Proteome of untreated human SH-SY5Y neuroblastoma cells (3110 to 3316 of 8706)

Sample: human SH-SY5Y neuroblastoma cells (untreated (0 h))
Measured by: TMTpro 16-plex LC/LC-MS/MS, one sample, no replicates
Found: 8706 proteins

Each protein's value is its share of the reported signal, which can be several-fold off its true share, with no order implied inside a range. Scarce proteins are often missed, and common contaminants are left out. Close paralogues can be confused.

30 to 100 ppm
Symbol	Protein
A0A494C100	DNA helicase
AASDHPPT	L-aminoadipate-semialdehyde dehydrogenase-phosphopantetheinyl transferase
ABAT	4-aminobutyrate aminotransferase, mitochondrial
ABCB7	Iron-sulfur clusters transporter ABCB7, mitochondrial
ABT1	Activator of basal transcription 1
ACOX1	Peroxisomal acyl-coenzyme A oxidase 1
ACTR2	Actin-related protein 2
ADGRL2	Adhesion G protein-coupled receptor L2
AP3D1	AP-3 complex subunit delta-1
ARL14EP	ARL14 effector protein
ARMC6	Armadillo repeat-containing protein 6
ATAD1	Outer mitochondrial transmembrane helix translocase
ATAT1	Alpha-tubulin N-acetyltransferase 1
ATG16L1	Autophagy-related protein 16-1
ATP11A	Phospholipid-transporting ATPase IH
ATP2B3	Plasma membrane calcium-transporting ATPase 3
B3KQW3	Glucosylceramidase
B4DRW8	Pitrilysin metalloproteinase 1
B4DZX1	4'-phosphopantetheine phosphatase
BICD2	Protein bicaudal D homolog 2
BMPR2	Bone morphogenetic protein receptor type-2
BRD7	Bromodomain-containing protein 7
BRD7_50402807_692aa	
BRIP1	Fanconi anemia group J protein
BTK	Tyrosine-protein kinase BTK
BUB1B	Mitotic checkpoint serine/threonine-protein kinase BUB1 beta
C11orf98	Uncharacterized protein C11orf98
C1orf174	UPF0688 protein C1orf174
C1orf198	Uncharacterized protein C1orf198
CARS1	Cysteine--tRNA ligase, cytoplasmic
CAST	Calpastatin
CCNT1	Cyclin-T1
CDC42BPA	Serine/threonine-protein kinase MRCK alpha
CDK5RAP1	Mitochondrial tRNA methylthiotransferase CDK5RAP1
CDK5RAP2	CDK5 regulatory subunit-associated protein 2
CDKAL1	Threonylcarbamoyladenosine tRNA methylthiotransferase
CHD1	Chromodomain-helicase-DNA-binding protein 1
CHD7	Chromodomain-helicase-DNA-binding protein 7
CHPF2	Chondroitin sulfate glucuronyltransferase
CNNM3	Metal transporter CNNM3
COG4	Component of oligomeric Golgi complex 4
COPS3	COP9 signalosome complex subunit 3
CYC1	Cytochrome c1, heme protein, mitochondrial
DDHD2	Triacylglycerol hydrolase DDHD2
DDX59	Probable ATP-dependent RNA helicase DDX59
DECR1	2,4-dienoyl-CoA reductase [(3E)-enoyl-CoA-producing], mitochondrial
DHX33	ATP-dependent RNA helicase DHX33
DKFZp313C0640	2-oxoisovalerate dehydrogenase subunit alpha
DNAJC2	DnaJ homolog subfamily C member 2
DPP6	A-type potassium channel modulatory protein DPP6
EED	Polycomb protein EED
EIF2D	Eukaryotic translation initiation factor 2D
EIF3K	Eukaryotic translation initiation factor 3 subunit K
EML1	Echinoderm microtubule-associated protein-like 1
EMSY	BRCA2-interacting transcriptional repressor EMSY
EPB41L1	Band 4.1-like protein 1
ESYT2	Extended synaptotagmin-2
ETHE1	Persulfide dioxygenase ETHE1, mitochondrial
EXOC5	Exocyst complex component 5
FAM120A	Constitutive coactivator of PPAR-gamma-like protein 1
FAM76B	Protein FAM76B
FBXO41	F-box only protein 41
FCHO2	F-BAR domain only protein 2
FKSG42	Rac GTPase-activating protein 1
GBA1	Lysosomal acid glucosylceramidase
GGA1	ADP-ribosylation factor-binding protein GGA1
GGA3	ADP-ribosylation factor-binding protein GGA3
GIT2	ARF GTPase-activating protein GIT2
GNG12	Guanine nucleotide-binding protein G(I)/G(S)/G(O) subunit gamma-12
GNL3L	Guanine nucleotide-binding protein-like 3-like protein
GON4L	GON-4-like protein
GRID2	Glutamate receptor ionotropic, delta-2
GRK2	Beta-adrenergic receptor kinase 1
GRK3	G protein-coupled receptor kinase 3
HDHD2	Haloacid dehalogenase-like hydrolase domain-containing protein 2
HIKESHI	Protein Hikeshi
HOXC6	Homeobox protein Hox-C6
HTRA2	Serine protease HTRA2, mitochondrial
INPPL1	Phosphatidylinositol 3,4,5-trisphosphate 5-phosphatase 2
KDM3A	Lysine-specific demethylase 3A
KIAA2013	Uncharacterized protein KIAA2013
KIF14	Kinesin-like protein KIF14
KIF15	Kinesin-like protein KIF15
KIF4A	Chromosome-associated kinesin KIF4A
LARP1B	La-related protein 1B
LIMCH1	LIM and calponin homology domains-containing protein 1
LLGL1	Lethal(2) giant larvae protein homolog 1
LNPK	Endoplasmic reticulum junction formation protein lunapark
LPGAT1	Acyl-CoA:lysophosphatidylglycerol acyltransferase 1
LRRC42	Leucine-rich repeat-containing protein 42
LRRC57	Leucine-rich repeat-containing protein 57
LRRFIP1	Leucine-rich repeat flightless-interacting protein 1
LZIC	Protein LZIC
LZTS1	Leucine zipper putative tumor suppressor 1
MANBA	Beta-mannosidase
MAP2K4	Dual specificity mitogen-activated protein kinase kinase 4
MCM8	DNA helicase MCM8
MCRIP1	Mapk-regulated corepressor-interacting protein 1
ME3	NADP-dependent malic enzyme, mitochondrial
MEAF6	Chromatin modification-related protein MEAF6
MED22	Mediator of RNA polymerase II transcription subunit 22
MGAT2	Alpha-1,6-mannosyl-glycoprotein 2-beta-N-acetylglucosaminyltransferase
MLLT11	Protein AF1q
MON2	Protein MON2 homolog
MPHOSPH8	M-phase phosphoprotein 8
MRPL41	Large ribosomal subunit protein mL41
MRPL47	Large ribosomal subunit protein uL29m
MRPS5	Small ribosomal subunit protein uS5m
MRTFB	Myocardin-related transcription factor B
MTF2	Metal-response element-binding transcription factor 2
MTMR1	Phosphatidylinositol-3-phosphate phosphatase MTMR1
MTMR2	Phosphatidylinositol-3,5-bisphosphate 3-phosphatase MTMR2
MTR	Methionine synthase
NBAS	NBAS subunit of NRZ tethering complex
NBEA	Neurobeachin
NDUFAF2	NADH dehydrogenase [ubiquinone] 1 alpha subcomplex assembly factor 2
NELFCD	Negative elongation factor C/D
NEMF	Ribosome quality control complex subunit NEMF
NFRKB	Nuclear factor related to kappa-B-binding protein
NOB1	RNA-binding protein NOB1
NSD3	Histone-lysine N-methyltransferase NSD3
NT5C	5'(3')-deoxyribonucleotidase, cytosolic type
NT5C1A	Cytosolic 5'-nucleotidase 1A
NUDT1	Oxidized purine nucleoside triphosphate hydrolase
ORC3	Origin recognition complex subunit 3
PANK4	4'-phosphopantetheine phosphatase
PCM1	Pericentriolar material 1 protein
PEX11B	Peroxisomal membrane protein 11B
PHAX	Phosphorylated adapter RNA export protein
PIN1	Peptidyl-prolyl cis-trans isomerase NIMA-interacting 1
PITPNA	PITPNA protein
PLEKHA1	Pleckstrin homology domain-containing family A member 1
PLOD1	Procollagen-lysine,2-oxoglutarate 5-dioxygenase 1
PMS2	Mismatch repair endonuclease PMS2
POLR2J	DNA-directed RNA polymerase II subunit RPB11-a
PPFIA1	Liprin-alpha-1
PPP1R18	Phostensin
PPP2R2B	Serine/threonine-protein phosphatase 2A 55 kDa regulatory subunit B beta isoform
PPP4R3B	Serine/threonine-protein phosphatase 4 regulatory subunit 3B
PRIM2	DNA primase large subunit
PSME3	Proteasome activator complex subunit 3
PTEN	Phosphatidylinositol 3,4,5-trisphosphate 3-phosphatase and dual-specificity protein phosphatase PTEN
PTPN9	Tyrosine-protein phosphatase non-receptor type 9
PUDP	Pseudouridine-5'-phosphatase
Q6ZP26	cDNA FLJ26672 fis, clone MPG03403, highly similar to Ligatin (Hepatocellular carcinoma-associated antigen 56)
QRICH1	Transcriptional regulator QRICH1
RABGAP1L	Rab GTPase-activating protein 1-like, isoform 10
RAI1	Retinoic acid-induced protein 1
RDH14	Retinol dehydrogenase 14
RHBDD2	Rhomboid domain-containing protein 2
RNGTT	mRNA-capping enzyme
RPS6KA1	Ribosomal protein S6 kinase alpha-1
RPTOR	Regulatory-associated protein of mTOR
SAMM50	Sorting and assembly machinery component 50 homolog
SCCPDH	Saccharopine dehydrogenase-like oxidoreductase
SCML2	Sex comb on midleg-like protein 2
SEL1L	Protein sel-1 homolog 1
SETD3	Actin-histidine N-methyltransferase
SH3GLB1	Endophilin-B1
SHD	SH2 domain-containing adapter protein D
SLC25A15	Mitochondrial ornithine transporter 1
SLC27A3	Long-chain fatty acid transport protein 3
SLC35B2	Adenosine 3'-phospho 5'-phosphosulfate transporter 1
SLIT1	Slit homolog 1 protein
SMAD9	Mothers against decapentaplegic homolog 9
SNAP91	Clathrin coat assembly protein AP180
SNRPF	Small nuclear ribonucleoprotein F
SORCS1	VPS10 domain-containing receptor SorCS1
SPCS2	Signal peptidase complex subunit 2
SPTLC2	Serine palmitoyltransferase 2
STRN	Striatin
STRN4	Striatin-4
STX16	Syntaxin-16
SUZ12	Polycomb protein SUZ12
TACC3	Transforming acidic coiled-coil-containing protein 3
TAF1	Transcription initiation factor TFIID subunit 1
TAF7	Transcription initiation factor TFIID subunit 7
TAOK2	Serine/threonine-protein kinase TAO2
TBC1D13	TBC1 domain family member 13
TBL1X	F-box-like/WD repeat-containing protein TBL1X
TBL1XR1	F-box-like/WD repeat-containing protein TBL1XR1
TCEAL6	Transcription elongation factor A protein-like 6
TEAD1	Transcriptional enhancer factor TEF-1
TELO2	Telomere length regulation protein TEL2 homolog
TENM3	Teneurin-3
TFAP2A	Transcription factor AP-2-alpha
TIMP2	Metalloproteinase inhibitor 2
TJAP1	Tight junction-associated protein 1
TMX4	Thioredoxin-related transmembrane protein 4
TOPBP1	DNA topoisomerase 2-binding protein 1
TRMT1	tRNA (guanine(26)-N(2))-dimethyltransferase
TRMT112	Multifunctional methyltransferase subunit TRM112-like protein
TSPAN3	Tetraspanin-3
TTYH3	Protein tweety homolog 3
UBE2T	Ubiquitin-conjugating enzyme E2 T
USP15	Ubiquitin carboxyl-terminal hydrolase 15
USP16	Ubiquitin carboxyl-terminal hydrolase 16
USP47	Ubiquitin carboxyl-terminal hydrolase 47
VANGL2	Vang-like protein 2
VPS25	Vacuolar protein-sorting-associated protein 25
WDR18	WD repeat-containing protein 18
WDR44	WD repeat-containing protein 44
WDR81	WD repeat-containing protein 81
WNK4	Serine/threonine-protein kinase WNK4
YY1AP1	YY1-associated protein 1
ZC3HC1	Zinc finger C3HC-type protein 1
ZNF609	Zinc finger protein 609